# Homo sapiens CYP3A7 – Cytochrome P450 3A7

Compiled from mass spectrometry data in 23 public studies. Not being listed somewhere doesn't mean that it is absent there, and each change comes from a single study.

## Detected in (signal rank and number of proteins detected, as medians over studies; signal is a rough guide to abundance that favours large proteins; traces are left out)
- hepatocyte spheroids [#590 of 3100 (1 study)]
- hepatocytes [#1800 of 3700 (2 studies, 1200 to 2400)]
- liver [#2100 of 4900 (10 studies, middle half 1600 to 2500)]
- metastatic pancreatic ductal adenocarcinoma tumor [#2500 of 7000 (1 study)]
- HepG2 cells [#3600 of 7700 (4 studies, 2900 to 4900)]
- low-grade serous ovarian carcinoma cell lines [#3500 of 5500 (1 study)]
- mesenchymal stem cells [#4600 of 6800 (1 study)]
- HT-1080 cells [#5100 of 8200 (1 study)]

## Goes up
- day 17 of differentiation vs day 0 iPSCs, in human Ff-I01 iPSCs differentiated into hepatocyte-like cells in 2D culture: 16x (n=2)
- day 21 of differentiation vs day 0 iPSCs, in human Ff-I01 iPSCs differentiated into hepatocyte-like cells in 2D culture: 75x (n=3)

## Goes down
- 3D culture vs 2D culture, in human C3A hepatocellular carcinoma cells: 10x (n=3)
- serum-free substitute vs fetal bovine serum at seeding, 1 week culture, in 3D spheroids of primary human hepatocytes: 2.6x (n=4)
- hepatocellular carcinoma tumor vs adjacent non-tumor tissue, in liver tissue from patients with hepatocellular carcinoma: 3.6x (n=124)
- severe alcohol-related hepatitis vs healthy liver, in RIPA-soluble protein fraction of human liver tissue: 13x (n=11)
- severe alcohol-related hepatitis vs alcohol-related cirrhosis, in RIPA-soluble protein fraction of human liver tissue: 4.7x (n=12)

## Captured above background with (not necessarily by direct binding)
- 3D spheres enriched for cancer stem cells vs adherent 2D culture, in primary high-grade serous ovarian cancer cells derived from patient ascites and cultured ex vivo: 2.2x (n=10)